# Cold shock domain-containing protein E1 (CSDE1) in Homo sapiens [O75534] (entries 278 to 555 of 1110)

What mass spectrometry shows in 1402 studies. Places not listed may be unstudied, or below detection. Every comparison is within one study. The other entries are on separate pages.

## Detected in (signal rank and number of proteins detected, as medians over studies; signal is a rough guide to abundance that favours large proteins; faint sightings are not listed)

Ishikawa cells; rank 720 of 5400 (2 studies, 390 to 1000)
cancer-associated fibroblasts; rank 800 of 6700 (2 studies, 420 to 1200)
LM3 cells; rank 720 of 5300 (1 study)
ALL-SIL cells; rank 570 of 3300 (1 study)
NCI-H1650 cells; rank 580 of 3300 (1 study)
coronary artery endothelial cells; rank 620 of 3900 (4 studies, 380 to 1300)
DU145 cells; rank 790 of 6200 (2 studies, 660 to 910)
UPMM3 cells; rank 570 of 3200 (1 study)
ME-1 cells; rank 760 of 5800 (1 study)
synovial membrane; rank 840 of 7000 (1 study)
neural progenitor cells; rank 760 of 5700 (5 studies, 580 to 1400)
Burkitt lymphoma tumor; rank 700 of 4900 (1 study)
K562 cells; rank 770 of 5800 (23 studies, middle half 430 to 1100)
JSQ-3 cells; rank 580 of 3300 (1 study)
DKFZ-BT40 cells; rank 760 of 5600 (1 study)
bone marrow stromal stem cells; rank 620 of 3700 (1 study)
SW1463 cells; rank 950 of 8600 (1 study)
acute myeloid leukemia cells; rank 670 of 4300 (1 study)
U-87 MG cells; rank 740 of 5200 (4 studies, 590 to 1200)
MM.1S cells; rank 770 of 5600 (8 studies, middle half 580 to 1300)
Expi293F cells; rank 600 of 3400 (1 study)
HEK293 Flp-In cells; rank 950 of 8400 (1 study)
breast cell lines; rank 500 of 2300 (1 study)
hepatic stellate cells; rank 830 of 6400 (1 study)
astrocytes; rank 660 of 4000 (3 studies, 460 to 720)
gastric cancer cell lines; rank 900 of 7500 (1 study)
HEK293T cells (Homo sapiens with Severe acute respiratory syndrome coronavirus 2); rank 750 of 5200 (1 study)
Panc-1 cells; rank 780 of 5600 (8 studies, middle half 640 to 850)
DLD-1 cells; rank 640 of 3800 (9 studies, middle half 460 to 1200)
LX-2 cells; rank 890 of 7300 (2 studies, 780 to 1000)
T cells; rank 650 of 3900 (6 studies, 380 to 1100)
AC16 cells; rank 840 of 6500 (2 studies, 830 to 860)
cholangiocytes; rank 910 of 7500 (1 study)
NCI-H1975 cells; rank 780 of 5500 (2 studies)
WM-266-4 cells; rank 520 of 2500 (1 study)
enteroids; rank 840 of 6300 (1 study)
Tig120 fibroblasts; rank 620 of 3500 (1 study)
SK-N-SH cells (Homo sapiens with West Nile virus); rank 600 of 3200 (1 study)
pancreatic stellate cells; rank 560 of 2800 (2 studies, 340 to 760)
SF188 cells; rank 560 of 2800 (1 study)
Panc 10.05 cells; rank 790 of 5500 (1 study)
induced neurons; rank 820 of 5900 (5 studies, 62 to 840)
brain microvascular endothelial cells; rank 750 of 4900 (5 studies, 650 to 950)
melanoma; rank 930 of 7300 (3 studies, 520 to 2200)
MIA PaCa-2 cells; rank 780 of 5100 (13 studies, middle half 730 to 1100)
CHP-212 cells; rank 480 of 1900 (1 study)
H1299 cells; rank 930 of 7300 (3 studies, 840 to 970)
MOLM-13 cells; rank 760 of 4800 (4 studies, 610 to 1200)
iPSC-derived myoblasts; rank 830 of 5700 (1 study)
PC-3 cells; rank 840 of 5800 (10 studies, middle half 550 to 1100)
22Rv1 cells; rank 780 of 5100 (9 studies, middle half 650 to 1100)
fibroblasts; rank 830 of 5700 (6 studies, 190 to 1100)
neural stem cell spheroids; rank 570 of 2600 (1 study)
iPSC-derived cortical neurons; rank 820 of 5500 (2 studies, 610 to 1000)
ChiPS4 cells; rank 690 of 3900 (1 study)
internal thoracic artery endothelial cells; rank 610 of 3000 (1 study)
myoblasts (Homo sapiens with Zika virus); rank 640 of 3300 (1 study)
COR-L24 cells; rank 1000 of 8500 (1 study)
SK-N-SH cells (Homo sapiens with Japanese encephalitis virus); rank 630 of 3200 (1 study)
DKFZ-BT66 cells; rank 850 of 5700 (1 study)
JHOC-5 cells; rank 930 of 6900 (2 studies, 610 to 1200)
EBC-1 cells; rank 940 of 7100 (1 study)
trophectoderm stem cells; rank 620 of 3000 (1 study)
OCI-AML3 cells; rank 800 of 5100 (2 studies, 530 to 1100)
UMRC-2 cells; rank 550 of 2400 (1 study)
RD cells; rank 1000 of 7700 (2 studies, 760 to 1200)
SEM cells; rank 1000 of 8100 (1 study)
HD-MB03 cells; rank 750 of 4300 (2 studies, 490 to 1000)
CD34+ hematopoietic stem/progenitor cells; rank 960 of 7000 (1 study)
SW480 cells; rank 920 of 6500 (9 studies, middle half 490 to 1100)
Huh1 cells; rank 880 of 5900 (2 studies, 500 to 1300)
CHLA-266 cells; rank 600 of 2700 (1 study)
HPB-ALL cells; rank 660 of 3200 (1 study)
limbal epithelial stem cells; rank 740 of 4100 (1 study)
HGEK-16 gingival keratinocytes (Homo sapiens with Aggregatibacter aphrophilus with Aggregatibacter actinomycetemcomitans); rank 670 of 3300 (1 study)
LP-1 cells; rank 1000 of 8100 (1 study)
bronchial epithelial cells (Homo sapiens with Severe acute respiratory syndrome coronavirus 2); rank 850 of 5400 (1 study)
THP-1 macrophages; rank 810 of 4800 (9 studies, middle half 720 to 1300)
Calu-3 cells (Homo sapiens with Severe acute respiratory syndrome coronavirus 2); rank 1000 of 7400 (4 studies, 330 to 1900)
786-O cells; rank 510 of 1900 (2 studies, 330 to 690)
HEL cells; rank 880 of 5500 (1 study)
bronchial epithelial cells (Homo sapiens with Severe acute respiratory syndrome-related coronavirus); rank 870 of 5400 (1 study)
BE(2)-C cells; rank 880 of 5400 (2 studies, 790 to 970)
cerebral organoids; rank 880 of 5400 (9 studies, middle half 660 to 980)
SU.86.86 cells; rank 1100 of 7900 (1 study)
pluripotent stem cell-derived neurons; rank 760 of 4100 (1 study)
bone marrow plasma cells; rank 840 of 4900 (2 studies, 270 to 1400)
kidney cortex; rank 940 of 6200 (1 study)
aortic endothelial cells; rank 940 of 6100 (2 studies, 700 to 1200)
LS174T cells; rank 830 of 4700 (2 studies, 480 to 1200)
myoblasts; rank 620 of 2700 (2 studies, 620 to 640)
OVSAHO cells; rank 850 of 5000 (1 study)
vertebra bone marrow; rank 900 of 5400 (1 study)
H4 neuroglioma cells; rank 720 of 3500 (1 study)
SU-DIPGXIII cells; rank 630 of 2600 (1 study)
HPAC cells; rank 600 of 2400 (3 studies, 500 to 1000)
brain endothelial cells; rank 1100 of 8500 (1 study)
MUTZ-3 cells; rank 800 of 4200 (1 study)
glioma stem cells; rank 1000 of 7000 (3 studies, 530 to 1200)
SiHa cells (Homo sapiens with Human papillomavirus type 16); rank 780 of 3900 (1 study)
LN-18 cells; rank 590 of 2300 (1 study)
EGI-1 cells; rank 950 of 5800 (1 study)
MFM223 and MDA-MB-231 cells; rank 1000 of 6900 (1 study)
SK-N-BE(2)-C cells; rank 860 of 4700 (1 study)
451Lu cells; rank 790 of 4000 (1 study)
MO3.13 cells; rank 540 of 1800 (4 studies, 350 to 810)
iPSC-derived cardiomyocyte differentiation culture; rank 830 of 4400 (1 study)
RT-112 cells; rank 640 of 2600 (2 studies, 250 to 1000)
SK-N-SH cells; rank 730 of 3300 (1 study)
SK-OV-3 cells; rank 840 of 4400 (4 studies, 540 to 1500)
HT-29 cells; rank 1100 of 7100 (6 studies, 220 to 1400)
KCNR cells; rank 1200 of 8700 (1 study)
HMC3 cells; rank 1100 of 8100 (2 studies, 460 to 1800)
HGEK-16 gingival keratinocytes (Homo sapiens with Aggregatibacter actinomycetemcomitans); rank 730 of 3300 (1 study)
A549 cells (Homo sapiens with Severe acute respiratory syndrome coronavirus 2); rank 810 of 4100 (4 studies, 390 to 1200)
iPSC-derived endothelial cells; rank 1000 of 6700 (1 study)
keratinocytes; rank 820 of 4100 (6 studies, 440 to 1700)
HUVEC; rank 1000 of 6300 (6 studies, 350 to 1300)
NCI-H292 cells; rank 990 of 6000 (1 study)
triple-negative breast cancer cells; rank 610 of 2300 (1 study)
OCI cells; rank 690 of 2900 (1 study)
HaCaT cells; rank 810 of 3900 (7 studies, 180 to 1600)
OVCAR-3 cells; rank 1100 of 7300 (3 studies, 920 to 1300)
prostate cancer cells; rank 870 of 4500 (4 studies, 100 to 1400)
IGROV1 cells; rank 940 of 5200 (1 study)
WaGa cells (Homo sapiens with Merkel cell polyomavirus); rank 840 of 4200 (1 study)
perirhinal cortex; rank 920 of 4900 (1 study)
SNU-387 cells; rank 1000 of 6300 (2 studies, 770 to 1300)
T47D cells; rank 860 of 4300 (8 studies, middle half 310 to 960)
hippocampus; rank 860 of 4200 (3 studies, 500 to 1200)
synovial fibroblasts; rank 1000 of 6000 (1 study)
C-33 A cells; rank 490 of 1400 (1 study)
neuroepithelial stem cells; rank 760 of 3200 (1 study)
bone marrow leukemic blasts; rank 620 of 2200 (1 study)
SUP-T1 cells; rank 690 of 2700 (2 studies, 460 to 930)
Calu-3 cells; rank 1200 of 7400 (2 studies, 860 to 1400)
ovarian carcinoma; rank 890 of 4400 (1 study)
entorhinal cortex; rank 930 of 4800 (1 study)
Huh7 cells; rank 1100 of 6900 (13 studies, middle half 420 to 1200)
lentoid bodies; rank 1300 of 8700 (1 study)
liver spheroids; rank 820 of 3700 (2 studies, 720 to 920)
iPSC-derived podocytes; rank 790 of 3400 (1 study)
WI-38 cells; rank 680 of 2500 (1 study)
HGEK-16 gingival keratinocytes; rank 750 of 3100 (1 study)
right atrium; rank 990 of 5200 (2 studies, 690 to 1300)
adipose-derived stem cells; rank 760 of 3100 (1 study)
peripheral blood mononuclear cells; rank 1100 of 6100 (4 studies, 780 to 2400)
A549-ACE2 cells (Homo sapiens with Severe acute respiratory syndrome-related coronavirus); rank 1000 of 5700 (1 study)
D283 Med cells; rank 1300 of 9600 (1 study)
NB4 cells; rank 960 of 4900 (2 studies, 550 to 1400)
WPMY-1 cells; rank 760 of 3100 (1 study)
PSN1 cells; rank 1300 of 8900 (1 study)
CA1 region of hippocampus; rank 1000 of 5300 (1 study)
2102Ep cells; rank 780 of 3200 (1 study)
AGS cells; rank 1000 of 5300 (3 studies, 680 to 1200)
HPAF-II cells; rank 850 of 3800 (2 studies, 650 to 1000)
hippocampal graft (Homo sapiens with Mus musculus); rank 1200 of 7600 (1 study)
bronchial epithelial cells; rank 840 of 3700 (3 studies, 500 to 1100)
KGN cells; rank 880 of 4100 (3 studies, 560 to 1500)
PNT1A cells; rank 1000 of 5300 (1 study)
EA.hy926 cells; rank 1200 of 7900 (2 studies, 880 to 1600)
RPMI-8226 cells; rank 970 of 4900 (3 studies, 320 to 1700)
UPMM2 cells; rank 760 of 3000 (1 study)
umbilical vein endothelial cells; rank 890 of 4100 (6 studies, 660 to 1300)
skin fibroblasts; rank 870 of 3900 (8 studies, middle half 750 to 1300)
induced regulatory T cells; rank 820 of 3500 (1 study)
OMM2.3 cells; rank 800 of 3300 (1 study)
HGEK-16 gingival keratinocytes (Homo sapiens with Aggregatibacter aphrophilus); rank 810 of 3300 (1 study)
cardiac endothelial cells; rank 1300 of 8400 (1 study)
UPMD2 cells; rank 790 of 3200 (1 study)
CD4+CCR6+ T cells; rank 1000 of 5000 (1 study)
colon goblet cells; rank 1200 of 6800 (1 study)
liver endothelial cells; rank 1300 of 8400 (1 study)
H226 cells; rank 800 of 3100 (1 study)
OVCAR-8 cells; rank 1100 of 6000 (3 studies, 460 to 1200)
NIH:OVCAR-3 cells; rank 1000 of 4900 (1 study)
SW480 and SW620 cells; rank 870 of 3700 (1 study)
kidney tubulointerstitium; rank 1200 of 6800 (1 study)
CD8+ CAR-T cells; rank 1100 of 6400 (1 study)
blood outgrowth endothelial cells; rank 1300 of 8300 (1 study)
proximal tubular epithelial cells; rank 1200 of 6400 (1 study)
hESC-derived organoids; rank 1200 of 7200 (1 study)
HCC38 cells; rank 450 of 960 (1 study)
lung endothelial cells; rank 1300 of 8500 (1 study)
pelvis bone marrow; rank 1100 of 5500 (1 study)
cartilage chondrocytes; rank 810 of 3100 (1 study)
MKN cells; rank 690 of 2200 (1 study)
MV4-11 cells; rank 1200 of 6300 (6 studies, 540 to 1700)
Hs 766T cells; rank 720 of 2400 (2 studies)
OV231 cells; rank 1300 of 7200 (1 study)
Huh7 xenograft tumor (Homo sapiens with Mus musculus); rank 980 of 4400 (1 study)
PANC-1 and stellate cell co-culture; rank 700 of 2200 (1 study)
BeWo b30 cells; rank 940 of 4000 (1 study)
kidney endothelial cells; rank 1400 of 8500 (1 study)
cytotrophoblast progenitor cells; rank 800 of 2900 (1 study)
cerebral cortex; rank 1100 of 5500 (5 studies, 690 to 1500)
colon organoids; rank 870 of 3300 (3 studies, 520 to 1200)
RCC4 cells; rank 1200 of 6300 (1 study)
N/TERT-1 keratinocytes; rank 1200 of 6900 (1 study)
monocyte-derived macrophages; rank 1100 of 5000 (8 studies, middle half 630 to 1500)
pelvis; rank 1100 of 5400 (1 study)
MNT-1 cells; rank 1100 of 5800 (2 studies, 780 to 1500)
VCaP cells; rank 1200 of 6300 (2 studies, 1000 to 1400)
TT cells; rank 1400 of 8100 (1 study)
nasal epithelium ALI culture (Homo sapiens with Severe acute respiratory syndrome coronavirus 2); rank 1000 of 4300 (1 study)
glioblastoma stem cells; rank 900 of 3400 (1 study)
iPSC-derived cardiomyocytes; rank 1000 of 4600 (8 studies, middle half 900 to 1500)
pheochromocytoma cells; rank 920 of 3600 (1 study)
OE19 cells; rank 880 of 3200 (1 study)
metastatic pancreatic ductal adenocarcinoma tumor; rank 1300 of 7000 (1 study)
ovarian tumor; rank 1300 of 7300 (3 studies, 1000 to 1700)
frontal lobe; rank 840 of 3000 (1 study)
bone marrow mesenchymal stromal cells; rank 1100 of 4800 (2 studies, 950 to 1200)
dermal lymphatic endothelial cells; rank 1100 of 4600 (1 study)
BT12 cells; rank 750 of 2400 (1 study)
HMEC-1 cells; rank 900 of 3300 (1 study)
SUIT-2.028 cells; rank 650 of 1700 (1 study)
vertebra; rank 1200 of 5700 (1 study)
SiHa cells; rank 590 of 1400 (1 study)
choroid plexus organoids; rank 1200 of 6300 (1 study)
iPSC-derived dopaminergic neurons; rank 1500 of 8800 (1 study)
telencephalic organoids; rank 1200 of 5900 (1 study)
A375R cells; rank 1200 of 5600 (1 study)
differentiated neurons; rank 900 of 3200 (1 study)
CD4+ T cells; rank 1400 of 7700 (3 studies, 290 to 2100)
HFF-1 cells; rank 1100 of 4700 (4 studies, 580 to 1500)
iPSC-derived cardioids; rank 1100 of 4600 (1 study)
H460 cells; rank 1100 of 4800 (2 studies)
3D bone model; rank 920 of 3300 (1 study)
THP-1 cells (Homo sapiens with Mycobacterium marinum); rank 880 of 3100 (1 study)
left atrium; rank 1200 of 5300 (1 study)
nasal epithelium ALI culture; rank 1100 of 4300 (1 study)
neurons; rank 1200 of 5800 (1 study)
coronary artery smooth muscle cells; rank 970 of 3600 (2 studies, 810 to 1100)
IMR-32 cells; rank 910 of 3200 (1 study)
H441 cells; rank 1400 of 7600 (3 studies, 1300 to 1400)
HFE cells; rank 660 of 1700 (1 study)
dentate gyrus; rank 1100 of 4900 (1 study)
cardiac organoids; rank 1200 of 5200 (2 studies, 730 to 1600)
microglia; rank 1400 of 7200 (1 study)
transplanted colon organoids; rank 1100 of 4700 (1 study)
BT40 cells; rank 1100 of 4600 (1 study)
MEG-01 cells; rank 1400 of 7300 (2 studies)
HepG2 cells; rank 1300 of 6000 (20 studies, middle half 990 to 1700)
KM12C cells; rank 1400 of 6800 (1 study)
CD8+ T cells; rank 890 of 2900 (1 study)
KURAMOCHI cells; rank 1200 of 5100 (1 study)
dermal fibroblasts; rank 1200 of 5300 (10 studies, middle half 860 to 1400)
double-positive cells; rank 1300 of 5800 (1 study)
KM12 cells; rank 1200 of 5500 (2 studies, 490 to 2000)
iPSC-derived midbrain progenitor cells; rank 1400 of 6700 (1 study)
NLF cells; rank 1000 of 3600 (1 study)
PEO1 cells; rank 1300 of 6300 (1 study)
temporal cortex; rank 1200 of 4800 (2 studies, 1000 to 1300)
differentiated neural progenitor cells; rank 1300 of 5900 (1 study)
HCC1937 cells; rank 1100 of 4100 (1 study)
CaOV3 cells; rank 1200 of 5000 (1 study)
CD34+ bone marrow cells; rank 1100 of 4100 (1 study)
medulloblastoma; rank 1500 of 7700 (2 studies, 1400 to 1600)
intestinal epithelial cell monolayers; rank 1300 of 5500 (1 study)
Huh-7 Lunet cells; rank 890 of 2700 (1 study)
brainstem organoids; rank 940 of 3000 (1 study)
esophagus; rank 1000 of 3400 (5 studies, 220 to 1400)
stem cell-derived cardiomyocyte aggregates; rank 1100 of 4000 (1 study)
endothelial colony forming cells; rank 1600 of 8300 (1 study)
OE33 cells; rank 1200 of 4600 (2 studies, 660 to 1700)
NUGC cells; rank 820 of 2200 (1 study)
foreskin fibroblasts; rank 950 of 3000 (3 studies, 270 to 1300)
BxPC-3 cells; rank 1000 of 3300 (3 studies, 590 to 1000)
skeletal muscle myotubes; rank 1000 of 3400 (2 studies, 860 to 1200)
OPM-2 cells; rank 1600 of 8100 (1 study)
hCMEC/D3 cells; rank 1300 of 5500 (2 studies, 930 to 1700)
tumor-associated macrophages; rank 1200 of 4700 (2 studies, 290 to 2100)
HCC827 cells; rank 1200 of 4500 (2 studies, 660 to 1700)
NBL-S cells; rank 1100 of 3900 (1 study)
induced hepatocytes; rank 1400 of 5900 (1 study)
MDA-MB-415 cells; rank 1100 of 4000 (1 study)
AsPC-1 cells; rank 1100 of 4000 (3 studies, 590 to 1200)